## LOC_Os12g43520 (CbbY protein, putative, expressed) in Oryza sativa

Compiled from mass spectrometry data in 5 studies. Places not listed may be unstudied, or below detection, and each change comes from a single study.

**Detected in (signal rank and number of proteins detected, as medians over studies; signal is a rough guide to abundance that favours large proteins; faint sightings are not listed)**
leaf  rank 860 of 4500 (4 studies, 500 to 1500)
leaf (Oryza sativa with Magnaporthe oryzae)  rank 1000 of 2300 (1 study)
seedling  rank 1900 of 4200 (1 study)